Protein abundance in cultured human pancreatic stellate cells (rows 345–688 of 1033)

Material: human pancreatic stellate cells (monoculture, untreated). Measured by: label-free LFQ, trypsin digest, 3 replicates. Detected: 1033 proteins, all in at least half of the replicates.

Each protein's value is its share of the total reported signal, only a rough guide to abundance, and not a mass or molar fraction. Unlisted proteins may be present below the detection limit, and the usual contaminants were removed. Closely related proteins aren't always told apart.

ATPase inhibitor, mitochondrial (ATP5IF1): 490 ppm; Vasodilator-stimulated phosphoprotein (VASP): 490 ppm; Large ribosomal subunit protein uL16 (RPL10/RPL10L): 490 ppm; Far upstream element-binding protein 2 (KHSRP): 490 ppm; UMP-CMP kinase (CMPK1): 480 ppm; Transcriptional regulator protein Pur-beta (PURB): 480 ppm; Ezrin (EZR): 480 ppm; Large ribosomal subunit protein uL23 (RPL23A): 480 ppm; Heterogeneous nuclear ribonucleoprotein U (HNRNPU): 480 ppm; Hydroxyacyl-coenzyme A dehydrogenase, mitochondrial (HADH): 470 ppm.
Calcyclin-binding protein (CACYBP): 470 ppm; Inorganic pyrophosphatase (PPA1): 460 ppm; Small ribosomal subunit protein uS5 (RPS2): 460 ppm; Small ribosomal subunit protein uS9 (RPS16): 460 ppm; Heterogeneous nuclear ribonucleoprotein M (HNRNPM): 460 ppm; Adenylyl cyclase-associated protein 2 (CAP2): 460 ppm; 26S proteasome regulatory subunit 6A (PSMC3): 460 ppm; Ubiquitin-conjugating enzyme E2 variant 1 (UBE2V1): 450 ppm; PDZ and LIM domain protein 2 (PDLIM2): 450 ppm; Glutathione S-transferase omega-1 (GSTO1): 450 ppm.
Glyoxalase domain-containing protein 4 (GLOD4): 450 ppm; Glucose-6-phosphate 1-dehydrogenase (G6PD): 450 ppm; Hsp90 co-chaperone Cdc37 (CDC37): 450 ppm; Large ribosomal subunit protein uL6 (RPL9): 440 ppm; Protein SEC13 homolog (SEC13): 440 ppm; SPARC (SPARC): 440 ppm; Small ribosomal subunit protein uS3 (RPS3): 440 ppm; Myosin phosphatase Rho-interacting protein (MPRIP): 440 ppm; Tubulin-folding cofactor B (TBCB): 430 ppm; Heterogeneous nuclear ribonucleoprotein A/B (HNRNPAB): 430 ppm.
Cathepsin D (CTSD): 430 ppm; N-acetylglucosamine-6-sulfatase (GNS): 420 ppm; Complement component 1 Q subcomponent-binding protein, mitochondrial (C1QBP): 420 ppm; Large ribosomal subunit protein eL37 (RPL37): 420 ppm; Kinesin-1 heavy chain (KIF5B): 420 ppm; Aldehyde dehydrogenase X, mitochondrial (ALDH1B1): 420 ppm; Transforming growth factor beta-1-induced transcript 1 protein (TGFB1I1): 420 ppm; Tubulin alpha-1C chain (TUBA1C): 410 ppm; Small ribosomal subunit protein uS11 (RPS14): 410 ppm; Signal recognition particle 19 kDa protein (SRP19): 410 ppm, seen in 2 of 3.
Follistatin-related protein 1 (FSTL1): 410 ppm; Phenylalanine--tRNA ligase beta subunit (FARSB): 410 ppm; Small ribosomal subunit protein eS4, X isoform (RPS4X): 410 ppm; Neutral alpha-glucosidase AB (GANAB): 410 ppm; Keratin, type II cytoskeletal 7 (KRT7): 400 ppm; Dihydropyrimidinase-related protein 3 (DPYSL3): 400 ppm; Methionine aminopeptidase 1 (METAP1): 400 ppm; Endophilin-A2 (SH3GL1): 390 ppm; Lupus La protein (SSB): 390 ppm; Proteasome subunit alpha type-7 (PSMA7): 390 ppm.
Protein-L-isoaspartate(D-aspartate) O-methyltransferase (PCMT1): 390 ppm; Ribose-phosphate pyrophosphokinase 1 (PRPS1): 390 ppm; Peptidyl-prolyl cis-trans isomerase FKBP10 (FKBP10): 390 ppm; Small ribosomal subunit protein eS27 (RPS27): 390 ppm; Elongin-C (ELOC): 380 ppm; Aldo-keto reductase family 1 member B1 (AKR1B1): 380 ppm; Plasminogen activator inhibitor 2 (SERPINB2): 380 ppm; RNA-splicing ligase RtcB homolog (RTCB): 380 ppm; Phosphoacetylglucosamine mutase (PGM3): 380 ppm; Peroxiredoxin-4 (PRDX4): 380 ppm.
Small ribosomal subunit protein uS2 (RPSA): 380 ppm; Large ribosomal subunit protein uL1 (RPL10A): 370 ppm; Aminoacyl tRNA synthase complex-interacting multifunctional protein 1 (AIMP1): 370 ppm; Calcium-regulated heat-stable protein 1 (CARHSP1): 370 ppm; UDP-glucose 6-dehydrogenase (UGDH): 370 ppm; Vigilin (HDLBP): 370 ppm; Eukaryotic translation initiation factor 3 subunit I (EIF3I): 370 ppm; Heme-binding protein 1 (HEBP1): 370 ppm; Eukaryotic translation initiation factor 5 (EIF5): 370 ppm; Clathrin light chain A (CLTA): 370 ppm.
Heterogeneous nuclear ribonucleoprotein K (HNRNPK): 370 ppm; Collagen alpha-1(III) chain (COL3A1): 370 ppm; SUMO-conjugating enzyme UBC9 (UBE2I): 360 ppm; Macrophage-capping protein (CAPG): 360 ppm; Carbonyl reductase [NADPH] 1 (CBR1): 360 ppm; ATP synthase F(1) complex subunit beta, mitochondrial (ATP5F1B): 360 ppm; Large ribosomal subunit protein uL30 (RPL7): 360 ppm; Small ribosomal subunit protein eS10 (RPS10): 360 ppm; Large ribosomal subunit protein eL6 (RPL6): 360 ppm; Actin-related protein 2/3 complex subunit 2 (ARPC2): 350 ppm.
Heat shock protein beta-7 (HSPB7): 350 ppm; Death-associated protein 1 (DAP): 350 ppm; Eukaryotic translation initiation factor 2 subunit 3 (EIF2S3/EIF2S3B): 350 ppm; Large ribosomal subunit protein eL15 (RPL15): 350 ppm; Endoplasmic reticulum resident protein 29 (ERP29): 350 ppm; Nuclear migration protein nudC (NUDC): 350 ppm; Protein TFG (TFG): 340 ppm; Chromobox protein homolog 3 (CBX3): 340 ppm; Serine-threonine kinase receptor-associated protein (STRAP): 340 ppm; PDZ and LIM domain protein 4 (PDLIM4): 340 ppm.
Alpha-centractin (ACTR1A): 340 ppm; Non-histone chromosomal protein HMG-14 (HMGN1): 340 ppm; TATA-binding protein-associated factor 2N (TAF15): 340 ppm; Translation machinery-associated protein 7 (TMA7): 340 ppm; Heterogeneous nuclear ribonucleoprotein D-like (HNRNPDL): 340 ppm; Thyroid receptor-interacting protein 6 (TRIP6): 340 ppm; Annexin A4 (ANXA4): 340 ppm; ATP-dependent 6-phosphofructokinase, platelet type (PFKP): 330 ppm; NPC intracellular cholesterol transporter 2 (NPC2): 330 ppm; Laminin subunit beta-1 (LAMB1): 330 ppm.
Heterogeneous nuclear ribonucleoprotein Q (SYNCRIP): 330 ppm; Caprin-1 (CAPRIN1): 330 ppm; Small nuclear ribonucleoprotein Sm D3 (SNRPD3): 330 ppm; T-complex protein 1 subunit delta (CCT4): 330 ppm; ATP-dependent RNA helicase DDX1 (DDX1): 330 ppm; Electron transfer flavoprotein subunit beta (ETFB): 330 ppm; Tyrosine--tRNA ligase, cytoplasmic (YARS1): 330 ppm; Fumarate hydratase, mitochondrial (FH): 330 ppm; 3-hydroxyisobutyrate dehydrogenase, mitochondrial (HIBADH): 320 ppm; Peptidyl-prolyl cis-trans isomerase FKBP2 (FKBP2): 320 ppm.
Y-box-binding protein 1 (YBX1): 320 ppm; CD44 antigen (CD44): 320 ppm; Calpastatin (CAST): 320 ppm; Glia maturation factor beta (GMFB): 320 ppm; Succinate--CoA ligase [ADP/GDP-forming] subunit alpha, mitochondrial (SUCLG1): 310 ppm; PRKC apoptosis WT1 regulator protein (PAWR): 310 ppm; Barrier-to-autointegration factor (BANF1): 310 ppm; Signal recognition particle 14 kDa protein (SRP14): 310 ppm; Ferritin light chain (FTL): 310 ppm; CXXC motif containing zinc binding protein (CZIB): 310 ppm.
Importin subunit beta-1 (KPNB1): 310 ppm; Protein phosphatase 1 regulatory subunit 14A (PPP1R14A): 310 ppm; Plectin (PLEC): 310 ppm; Phosphoglucomutase-1 (PGM1): 310 ppm; Protein transport protein Sec23A (SEC23A): 310 ppm; RNA-binding protein 3 (RBM3): 300 ppm; Signal recognition particle 9 kDa protein (SRP9): 300 ppm; Actin-related protein 2/3 complex subunit 4 (ARPC4): 300 ppm; Small nuclear ribonucleoprotein-associated protein N (SNRPN/SNRPB): 300 ppm; Collagen alpha-1(V) chain (COL5A1): 300 ppm.
Protein S100-A10 (S100A10): 300 ppm; LRP chaperone MESD (MESD): 300 ppm; Dipeptidyl peptidase 1 (CTSC): 300 ppm; Ubiquitin-like modifier-activating enzyme 1 (UBA1): 300 ppm; Small ribosomal subunit protein uS7 (RPS5): 300 ppm; Tryptophan--tRNA ligase, cytoplasmic (WARS1): 300 ppm; Protein LSM12 (LSM12): 290 ppm; Protein phosphatase 1 regulatory subunit 14B (PPP1R14B/PPP1R14C): 290 ppm; Deoxyribonuclease-2-alpha (DNASE2): 290 ppm; Small ribosomal subunit protein RACK1 (RACK1): 290 ppm.
Transcription factor BTF3 (BTF3): 290 ppm; Eukaryotic translation initiation factor 1 (EIF1/EIF1B): 290 ppm; Phosphatidylinositol transfer protein beta isoform (PITPNB): 290 ppm; Thioredoxin-dependent peroxide reductase, mitochondrial (PRDX3): 290 ppm; Large ribosomal subunit protein uL13 (RPL13A/RPL13AP3): 290 ppm; Fibronectin (FN1): 290 ppm; Copine-3 (CPNE3): 290 ppm; Protein transport protein Sec31A (SEC31A): 290 ppm; Inactive C-alpha-formylglycine-generating enzyme 2 (SUMF2): 290 ppm; Charged multivesicular body protein 2b (CHMP2B): 290 ppm.
E3 ubiquitin-protein ligase RBX1 (RBX1): 280 ppm; 26S proteasome non-ATPase regulatory subunit 4 (PSMD4): 280 ppm; Alanine--tRNA ligase, cytoplasmic (AARS1): 280 ppm; Charged multivesicular body protein 4b (CHMP4B): 280 ppm; Non-POU domain-containing octamer-binding protein (NONO): 280 ppm; Ras GTPase-activating-like protein IQGAP1 (IQGAP1): 280 ppm; PALM2-AKAP2 fusion protein (PALM2AKAP2): 270 ppm; Proteasome subunit alpha type-2 (PSMA2): 270 ppm; Brain acid soluble protein 1 (BASP1): 270 ppm; Laminin subunit gamma-1 (LAMC1): 270 ppm.
Ubiquitin carboxyl-terminal hydrolase 14 (USP14): 270 ppm; N-alpha-acetyltransferase 10 (NAA10): 270 ppm; Beta-hexosaminidase subunit beta (HEXB): 270 ppm; Phosphoserine aminotransferase (PSAT1): 270 ppm; Dynactin subunit 2 (DCTN2): 270 ppm; Phostensin (PPP1R18): 270 ppm; Kinesin light chain 1 (KLC1): 270 ppm; 1,4-alpha-glucan-branching enzyme (GBE1): 260 ppm; Progranulin (GRN): 260 ppm; Alpha-2-macroglobulin receptor-associated protein (LRPAP1): 260 ppm.
Isocitrate dehydrogenase [NADP] cytoplasmic (IDH1): 260 ppm; Transcription intermediary factor 1-beta (TRIM28): 260 ppm; Fibroblast growth factor 2 (FGF2): 260 ppm, seen in 2 of 3; Ankycorbin (RAI14): 260 ppm; Large ribosomal subunit protein eL18 (RPL18): 260 ppm; Glutamine synthetase (GLUL): 260 ppm; V-type proton ATPase subunit G 1 (ATP6V1G1): 260 ppm; Radixin (RDX): 260 ppm; Protein phosphatase inhibitor 2 (PPP1R2/PPP1R2B): 260 ppm; Na(+)/H(+) exchange regulatory cofactor NHE-RF2 (NHERF2): 260 ppm.
Transcriptional coactivator YAP1 (YAP1): 260 ppm; Calcium/calmodulin-dependent protein kinase type II subunit delta (CAMK2D): 250 ppm; Quinone oxidoreductase (CRYZ): 250 ppm; Arylsulfatase B (ARSB): 250 ppm; Beta-2-microglobulin (B2M): 250 ppm; Deoxycytidylate deaminase (DCTD): 250 ppm; Inosine triphosphate pyrophosphatase (ITPA): 250 ppm; Aconitate hydratase, mitochondrial (ACO2): 250 ppm; Adapter SH3BGRL (SH3BGRL): 250 ppm; Coiled-coil domain-containing protein 50 (CCDC50): 250 ppm.
Heterogeneous nuclear ribonucleoprotein H (HNRNPH1): 250 ppm; Hydroxyacylglutathione hydrolase, mitochondrial (HAGH): 250 ppm; Early endosome antigen 1 (EEA1): 250 ppm; Phosphatidylinositol transfer protein alpha isoform (PITPNA): 250 ppm; Acyl-coenzyme A thioesterase 13 (ACOT13): 250 ppm; Ribosomal protein eS27-like (RPS27L): 240 ppm; Enoyl-CoA hydratase, mitochondrial (ECHS1): 240 ppm; Proteasome activator complex subunit 1 (PSME1): 240 ppm; Glutamate dehydrogenase 1, mitochondrial (GLUD1/GLUD2): 240 ppm; Ubiquitin-like protein NEDD8 (NEDD8): 240 ppm.
Thioredoxin-like protein 1 (TXNL1): 240 ppm; T-complex protein 1 subunit epsilon (CCT5): 240 ppm; Cytosol aminopeptidase (LAP3): 240 ppm; Muscleblind-like protein 1 (MBNL1): 240 ppm; Thy-1 membrane glycoprotein (THY1): 230 ppm; Adipogenesis regulatory factor (ADIRF): 230 ppm; Sorcin (SRI): 230 ppm; Endoplasmic reticulum resident protein 44 (ERP44): 230 ppm; Protein phosphatase 1 regulatory subunit 12A (PPP1R12A): 230 ppm; 26S proteasome regulatory subunit 4 (PSMC1): 230 ppm.
Glutathione reductase, mitochondrial (GSR): 230 ppm; Protein disulfide-isomerase A5 (PDIA5): 230 ppm; Glutamine amidotransferase-like class 1 domain-containing protein 3, mitochondrial (GATD3): 230 ppm; Ras GTPase-activating protein-binding protein 2 (G3BP2): 230 ppm; Small ribosomal subunit protein uS8 (RPS15A): 230 ppm; cAMP-dependent protein kinase type I-alpha regulatory subunit (PRKAR1A): 230 ppm; T-complex protein 1 subunit zeta (CCT6A): 220 ppm; Nuclear ubiquitous casein and cyclin-dependent kinase substrate 1 (NUCKS1): 220 ppm; Histone H1.0 (H1-0): 220 ppm; GrpE protein homolog 1, mitochondrial (GRPEL1): 220 ppm.
Platelet-activating factor acetylhydrolase IB subunit beta (PAFAH1B1): 220 ppm; Presequence protease, mitochondrial (PITRM1): 220 ppm; Prefoldin subunit 3 (VBP1): 220 ppm; Ataxin-2-like protein (ATXN2L): 220 ppm; Far upstream element-binding protein 1 (FUBP1): 220 ppm; Transcription factor BTF3 homolog 4 (BTF3L4): 220 ppm; Ras GTPase-activating protein-binding protein 1 (G3BP1): 220 ppm; PEST proteolytic signal-containing nuclear protein (PCNP): 220 ppm; Tubulin beta-6 chain (TUBB6): 220 ppm; Protein kinase C and casein kinase substrate in neurons protein 2 (PACSIN2): 220 ppm.
Calmodulin-3 (CALM3/CALM2/CALM1): 220 ppm; High mobility group nucleosome-binding domain-containing protein 4 (HMGN4): 210 ppm; 3-ketoacyl-CoA thiolase, mitochondrial (ACAA2): 210 ppm; Eukaryotic translation initiation factor 3 subunit J (EIF3J): 210 ppm; Dehydrogenase/reductase SDR family member 6 (BDH2): 210 ppm; Fibrillin-1 (FBN1): 210 ppm; Low molecular weight phosphotyrosine protein phosphatase (ACP1): 210 ppm; Metallothionein-1X (MT1X): 210 ppm, seen in 2 of 3; Ran-specific GTPase-activating protein (RANBP1): 210 ppm; 6-phosphogluconolactonase (PGLS): 210 ppm.
Mth938 domain-containing protein (AAMDC): 210 ppm; Unconventional myosin-Ic (MYO1C): 210 ppm; Ras suppressor protein 1 (RSU1): 210 ppm; Polyadenylate-binding protein 1 (PABPC1): 210 ppm; UTP--glucose-1-phosphate uridylyltransferase (UGP2): 210 ppm; Small ribosomal subunit protein uS4 (RPS9): 200 ppm; Spectrin beta chain, non-erythrocytic 1 (SPTBN1): 200 ppm; Tropomodulin-3 (TMOD3): 200 ppm; Putative hydrolase DDAH2 (DDAH2): 200 ppm; CAP-Gly domain-containing linker protein 1 (CLIP1): 200 ppm.
N-alpha-acetyltransferase 50 (NAA50): 200 ppm; Adenosylhomocysteinase (AHCY): 200 ppm; Asparagine--tRNA ligase, cytoplasmic (NARS1): 200 ppm; Microtubule-associated protein RP/EB family member 2 (MAPRE2): 200 ppm; 4-trimethylaminobutyraldehyde dehydrogenase (ALDH9A1): 200 ppm; Interleukin enhancer-binding factor 3 (ILF3): 200 ppm; Procathepsin L (CTSL): 200 ppm; Omega-amidase NIT2 (NIT2): 200 ppm; Nucleosome assembly protein 1-like 4 (NAP1L4): 200 ppm; Prefoldin subunit 5 (PFDN5): 200 ppm.
ADP-sugar pyrophosphatase (NUDT5): 200 ppm; Prostaglandin reductase 1 (PTGR1): 190 ppm; Titin (TTN): 190 ppm; Eukaryotic translation initiation factor 6 (EIF6): 190 ppm; Small acidic protein (SMAP): 190 ppm; Transmembrane protein 263 (TMEM263): 190 ppm; Cytosolic acyl coenzyme A thioester hydrolase (ACOT7): 190 ppm; Echinoderm microtubule-associated protein-like 4 (EML4): 190 ppm; Peptidyl-prolyl cis-trans isomerase C (PPIC): 190 ppm; Small EDRK-rich factor 2 (SERF2): 190 ppm.
Splicing factor, proline- and glutamine-rich (SFPQ): 190 ppm; Bifunctional glutamate/proline--tRNA ligase (EPRS1): 190 ppm; X-ray repair cross-complementing protein 6 (XRCC6): 190 ppm; Guanylate-binding protein 1 (GBP1): 190 ppm; Glutathione S-transferase Mu 3 (GSTM3): 190 ppm, seen in 2 of 3; Alpha-taxilin (TXLNA): 190 ppm; F-actin-capping protein subunit alpha-2 (CAPZA2): 190 ppm; Cytoplasmic dynein 1 intermediate chain 2 (DYNC1I2): 180 ppm; Cysteine-rich protein 2 (CRIP2): 180 ppm; Charged multivesicular body protein 5 (CHMP5): 180 ppm.
Keratin, type I cytoskeletal 18 (KRT18): 180 ppm; 45 kDa calcium-binding protein (SDF4): 180 ppm; Tensin-1 (TNS1): 180 ppm; Ras-related protein Rab-1A (RAB1A): 180 ppm; Septin-10 (SEPTIN10): 180 ppm; Golgi-associated PDZ and coiled-coil motif-containing protein (GOPC): 180 ppm; Protein FAM98A (FAM98A): 180 ppm; Protein BRICK1 (BRK1): 180 ppm; High mobility group nucleosome-binding domain-containing protein 3 (HMGN3): 180 ppm, seen in 2 of 3; Serine/threonine-protein kinase PAK 2 (PAK2): 180 ppm.
Legumain (LGMN): 180 ppm; Bifunctional purine biosynthesis protein ATIC (ATIC): 170 ppm; Alpha-adducin (ADD1): 170 ppm; Eukaryotic translation initiation factor 2 subunit 2 (EIF2S2): 170 ppm; Adapter molecule crk (CRK): 170 ppm; Protein phosphatase 1 regulatory subunit 7 (PPP1R7): 170 ppm; Acidic leucine-rich nuclear phosphoprotein 32 family member A (ANP32A): 170 ppm; Adenylate kinase 2, mitochondrial (AK2): 170 ppm; DNA damage-binding protein 1 (DDB1): 170 ppm; T-complex protein 1 subunit theta (CCT8): 170 ppm.
Prefoldin subunit 2 (PFDN2): 170 ppm; ATP synthase F(1) complex subunit alpha, mitochondrial (ATP5F1A): 170 ppm; Hepatocyte growth factor-regulated tyrosine kinase substrate (HGS): 170 ppm; Optineurin (OPTN): 170 ppm; PDZ and LIM domain protein 3 (PDLIM3): 170 ppm; CD151 antigen (CD151): 170 ppm; Protein NOXP20 (FAM114A1): 170 ppm; Ubiquitin-conjugating enzyme E2 variant 2 (UBE2V2): 170 ppm; Programmed cell death 6-interacting protein (PDCD6IP): 170 ppm; Pyridoxal kinase (PDXK): 170 ppm.
D-3-phosphoglycerate dehydrogenase (PHGDH): 170 ppm; KH domain-containing, RNA-binding, signal transduction-associated protein 1 (KHDRBS1): 170 ppm; NEDD8-conjugating enzyme Ubc12 (UBE2M): 170 ppm; Enhancer of rudimentary homolog (ERH): 160 ppm; Twinfilin-1 (TWF1): 160 ppm; Transcription elongation factor A protein-like 3 (TCEAL3/TCEAL5/TCEAL6): 160 ppm; AP-2 complex subunit beta (AP2B1): 160 ppm; Pyruvate dehydrogenase E1 component subunit beta, mitochondrial (PDHB): 160 ppm; Actin-related protein 2/3 complex subunit 5-like protein (ARPC5L): 160 ppm; Heme-binding protein 2 (HEBP2): 160 ppm.
Endothelial differentiation-related factor 1 (EDF1): 160 ppm; Prefoldin subunit 1 (PFDN1): 160 ppm; ATP-binding cassette sub-family E member 1 (ABCE1): 160 ppm; 26S proteasome non-ATPase regulatory subunit 9 (PSMD9): 160 ppm; Cytochrome c oxidase copper chaperone (COX17): 160 ppm; BAG family molecular chaperone regulator 3 (BAG3): 160 ppm; Procollagen-lysine,2-oxoglutarate 5-dioxygenase 1 (PLOD1): 160 ppm; LIM and cysteine-rich domains protein 1 (LMCD1): 150 ppm; Enoyl-CoA delta isomerase 2 (ECI2): 150 ppm; Leiomodin-1 (LMOD1): 150 ppm.
Telomerase RNA component interacting RNase (TRIR): 150 ppm; Acireductone dioxygenase (ADI1): 150 ppm; Heterochromatin protein 1-binding protein 3 (HP1BP3): 150 ppm; Y-box-binding protein 3 (YBX3): 150 ppm; Peptidyl-prolyl cis-trans isomerase FKBP7 (FKBP7): 150 ppm; Spectrin alpha chain, non-erythrocytic 1 (SPTAN1): 150 ppm; V-type proton ATPase subunit E 1 (ATP6V1E1/ATP6V1E2): 150 ppm; Thymocyte nuclear protein 1 (THYN1): 150 ppm; Succinyl-CoA:3-ketoacid coenzyme A transferase 1, mitochondrial (OXCT1): 150 ppm; Glycine cleavage system H protein, mitochondrial (GCSH): 150 ppm.
Histidine--tRNA ligase, cytoplasmic (HARS1): 150 ppm; Signal transducing adapter molecule 1 (STAM): 150 ppm; Leucine-rich repeat flightless-interacting protein 2 (LRRFIP2): 150 ppm; Anamorsin (CIAPIN1): 150 ppm.